Glycine max LOC100790627 – Acyl-coenzyme A oxidase [I1KEV4]

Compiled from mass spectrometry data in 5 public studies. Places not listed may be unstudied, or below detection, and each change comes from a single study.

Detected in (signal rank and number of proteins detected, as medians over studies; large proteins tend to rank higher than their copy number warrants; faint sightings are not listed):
- root — rank 1800 of 5500 (1 study)
- leaf — rank 1700 of 4500 (2 studies, 1200 to 2100)
- seed — rank 1500 of 3500 (1 study)
- alternative protein food — rank 1600 of 4300 (1 study)